Microtubule cross-linking factor 3 (Mtcl3), Mus musculus

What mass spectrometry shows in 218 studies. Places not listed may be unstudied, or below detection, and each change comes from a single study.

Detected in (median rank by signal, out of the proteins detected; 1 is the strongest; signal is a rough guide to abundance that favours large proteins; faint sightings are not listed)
thalamus  no. 530 of 8800 (1 study)
cortical neurons (Mus musculus with West Nile virus)  no. 410 of 4800 (1 study)
ventral tegmental area  no. 470 of 3200 (1 study)
cultured hippocampal neurons  no. 580 of 4400 (1 study)
frontal cortex  no. 600 of 4200 (1 study)
prefrontal cortex  no. 760 of 5600 (4 studies, 630 to 1000)
primary neurons  no. 980 of 9200 (1 study)
striatum  no. 750 of 5100 (7 studies, 430 to 1500)
midbrain  no. 750 of 5100 (1 study)
cerebral cortex  no. 840 of 4500 (15 studies, middle half 620 to 1400)
cortical neurons  no. 950 of 4900 (9 studies, middle half 480 to 1200)
hippocampus  no. 900 of 4200 (41 studies, middle half 730 to 1300)
brain  no. 1000 of 5100 (43 studies, middle half 740 to 1400)
embryo head  no. 1300 of 7400 (1 study)
forebrain  no. 1100 of 4700 (2 studies, 910 to 1200)
nucleus accumbens  no. 940 of 3600 (2 studies, 830 to 1100)
brainstem  no. 1100 of 5000 (2 studies, 740 to 1500)
cortico-hippocampal neurons  no. 1000 of 3800 (1 study)
hypothalamus  no. 1200 of 5000 (8 studies, middle half 950 to 1400)
olfactory bulb  no. 990 of 3200 (2 studies, 900 to 1100)
cortex  no. 1000 of 3400 (4 studies, 760 to 3400)
hippocampal neurons  no. 1500 of 7300 (2 studies, 1400 to 1600)
mixed forebrain culture  no. 1000 of 3300 (1 study)
neocortex  no. 1400 of 5100 (1 study)
Purkinje cells  no. 1000 of 2600 (1 study)
corpus callosum  no. 1400 of 5100 (2 studies, 1100 to 1800)
dentate gyrus  no. 1300 of 3800 (2 studies, 890 to 1600)
inhibitory forebrain neurons  no. 1300 of 3800 (1 study)
cerebellum  no. 1300 of 3500 (10 studies, middle half 830 to 1500)
embryonic cerebral cortex  no. 1800 of 6200 (2 studies, 1500 to 2100)
hippocampal CA pyramidal cell layer  no. 1500 of 3800 (1 study)
cortical GFP-negative cells  no. 1500 of 3900 (2 studies, 1500 to 1600)
spinal cord stem cell cultures  no. 1700 of 4900 (1 study)
forebrain excitatory neurons  no. 1700 of 4700 (1 study)
motor cortex  no. 1200 of 2100 (1 study)
hippocampal slice culture  no. 1100 of 1800 (1 study)
dentate gyrus granule cell layer  no. 1600 of 3700 (1 study)
neural retina  no. 2100 of 6200 (2 studies, 1800 to 2400)
spinal cord  no. 1500 of 3300 (5 studies, 1100 to 1800)
astrocytes  no. 2300 of 6800 (2 studies, 2200 to 2300)
cortical cultures  no. 1800 of 4200 (1 study)
retina  no. 2000 of 4600 (8 studies, middle half 1500 to 2400)
medial prefrontal cortex  no. 1500 of 2400 (1 study)
lung tumor  no. 2100 of 4400 (1 study)
circle of Willis  no. 2000 of 4000 (1 study)
cortical cultures (Mus musculus with Human alphaherpesvirus 1)  no. 2100 of 4100 (1 study)
MIN6 cells  no. 2900 of 5600 (2 studies, 1900 to 3800)
podocytes  no. 3300 of 7400 (1 study)
NSC-34 cells  no. 3300 of 6300 (1 study)
pancreatic islets  no. 4100 of 8400 (3 studies, 3600 to 4100)
B16-F10 cells  no. 3900 of 7400 (1 study)
embryonic stem cells  no. 3600 of 6300 (2 studies, 3200 to 4000)
anterior presomitic mesoderm  no. 4700 of 7800 (1 study)
posterior presomitic mesoderm  no. 4800 of 7800 (1 study)
somites  no. 4900 of 7800 (1 study)
lung  no. 4700 of 7000 (1 study)
CD8+ T cells  no. 5000 of 7700 (1 study)
intestine  no. 5100 of 7800 (2 studies, 5000 to 5300)
stomach  no. 5300 of 7700 (1 study)

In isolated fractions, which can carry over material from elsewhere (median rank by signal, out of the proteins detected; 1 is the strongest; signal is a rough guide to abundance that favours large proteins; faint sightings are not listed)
neocortex, polysomes  no. 230 of 2000 (1 study)
cerebral cortex, synaptoneurosomes  no. 540 of 8600 (1 study)
cerebral cortex, synaptosomes  no. 490 of 6400 (2 studies, 400 to 570)
hippocampus, autophagic vesicles  no. 270 of 1800 (1 study)
spinal cord, insoluble fraction  no. 400 of 3800 (1 study)
hippocampus, cytosol  no. 620 of 7800 (1 study)
hippocampus, synaptosomes  no. 500 of 4900 (4 studies, 380 to 880)
brain, membranes  no. 460 of 3900 (3 studies, 380 to 740)
cerebral cortex, cytosol  no. 660 of 8200 (1 study)
forebrain, integral membranes  no. 340 of 1900 (1 study)
neocortex, 80S ribosomes  no. 420 of 2200 (1 study)
brain, mitochondria  no. 500 of 3100 (1 study)
brain, synaptosomes  no. 410 of 1800 (1 study)
brain, synaptoneurosomes  no. 700 of 4300 (1 study)
striatum, synaptic membranes  no. 600 of 3000 (1 study)
hippocampus, FACS-sorted mossy fiber synaptosomes  no. 580 of 2400 (1 study)
hippocampus, synaptic membranes  no. 660 of 2900 (1 study)
cortical neuron neurites, neurites  no. 920 of 4500 (1 study)
frontal cortex, synaptosomes  no. 770 of 3100 (1 study)
brain, extracellular vesicles  no. 840 of 3700 (1 study)
prefrontal cortex, synaptic membranes  no. 780 of 3100 (1 study)
striatum synaptosomes, synaptosomes  no. 750 of 2500 (1 study)
striatum, synaptosomes  no. 1400 of 7800 (1 study)
brain, synaptic vesicles  no. 920 of 3100 (1 study)
inferior colliculus, synaptosome-enriched P2 fraction  no. 1200 of 4700 (1 study)
brain and spinal cord, myelin  no. 1300 of 4400 (1 study)
cortical neuron soma, soma  no. 1500 of 5800 (1 study)

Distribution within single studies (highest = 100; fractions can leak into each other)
brain 100, kidney 16, liver 14
brain 100, liver 28, kidney 21
brain 100, lung 24, large intestine 5, stomach 5

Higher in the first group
serum/LIF steady state vs 2iL ground state — mouse E14Tg2a embryonic stem cells — quantified only in SL steady state (n=3)
2iL to serum/LIF for 1 day vs 2iL — mouse E14Tg2a embryonic stem cells — quantified only in SL day 1 (n=3)
wild-type LSD1 rescue vs Lsd1 knockout — mouse CCE embryonic stem cells — 1.5× (n=4)
E15.5 vs E14 — neocortex lysate of CD-1 mice — 2× (n=3)

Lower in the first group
Lsd1 knockout vs wild type — mouse CCE embryonic stem cells — 1.5× (n=4)
Pkp2 conditional knockout vs control — right ventricle of mice — 1.9× (n=5)

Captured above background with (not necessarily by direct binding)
anti-RBM5 mouse antibody pull-down vs no-antibody control, R6/2 model — brain tissue of wild-type and R6/2 Huntington's disease model mice, co-immunoprecipitation — quantified only in HD RBM5 mouse Ab (n=4)
GFP-liprin-α1 pull-down vs GFP alone, basal glucose — anti-GFP pull-downs from mouse MIN6 cells expressing GFP-liprin-α1 vs anti-GFP pull-downs from mouse MIN6 cells expressing GFP — quantified only in Liprin basal (n=3)
GFP-liprin-α1 pull-down vs GFP alone, stimulated glucose — anti-GFP pull-downs from mouse MIN6 cells expressing GFP-liprin-α1 vs anti-GFP pull-downs from mouse MIN6 cells expressing GFP — quantified only in Liprin stimulated (n=3)
Pdzd8-3xHA knock-in pull-down vs wild-type (untagged) pull-down — anti-HA pull-downs from neocortex of postnatal day 10 mice — 4.9× (n=3)
Biotin-pd7SK pull-down vs scrambled Biotin-scr control — streptavidin pull-downs with biotinylated RNA oligonucleotides from lysate of mouse NSC-34 cells — 3.6× (n=3)
Advillin-Cre TurboID vs Cre-negative control, both given biotin water — streptavidin pull-downs from plantar paw skin of adult mice fed biotin water — quantified only in TurboID peripheral terminals (n=9)
wild-type Cplx4 peptide pull-down vs SNARE-binding-deficient mutant Cplx4 peptide pull-down — Cplx4 peptide affinity purifications from detergent extracts of adult mouse retina — quantified only in Cplx4 wild type (n=6, technical repeats)

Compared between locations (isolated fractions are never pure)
brain capillary fraction vs whole brain lysate — Mus musculus — 6.9× lower (n=4)
isolated brain endothelial cells vs full brain tissue — Mus musculus — 92× lower (n=4)
kidney vs brain — Mus musculus — 6.5× lower (n=2)
kidney vs brain — Mus musculus — 4.8× lower (n=2)
liver vs brain — Mus musculus — 7.3× lower (n=2)
liver vs brain — Mus musculus — 3.6× lower (n=2)

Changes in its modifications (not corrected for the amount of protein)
S501 phosphorylation (Q6NZL0): norepinephrine (30 min) vs untreated — isolated pancreatic islets of mice — 1.5× lower (n=3)
S567 phosphorylation (Q6NZL0): pilocarpine-induced status epilepticus vs mock treatment, both 4 h after, diazepam given to both — hippocampus of adult male C57BL/6N mice — 3× higher (n=4)
S745 phosphorylation (Q6NZL0): TrkC D240A;D242A knock-in vs wild type — cortex of 4-6 week-old mice — 1.5× lower (n=4)
S745 phosphorylation (Q6NZL0): pilocarpine-induced status epilepticus vs mock treatment, both 4 h after, diazepam given to both — hippocampus of adult male C57BL/6N mice — 1.4× lower (n=4)
S749 phosphorylation (Q6NZL0): pilocarpine-induced status epilepticus vs mock treatment, both 4 h after, diazepam given to both — hippocampus of adult male C57BL/6N mice — 1.3× lower (n=4)
S764 phosphorylation (Q6NZL0): pilocarpine-induced status epilepticus vs mock treatment, both 4 h after, diazepam given to both — hippocampus of adult male C57BL/6N mice — 1.6× lower (n=4)
S779 phosphorylation (Q6NZL0): 6 h of epiblast-like cell induction vs untreated — mouse embryonic stem cells (E14TG2a) differentiated towards epiblast-like cells — quantified only in 6 h (n=4)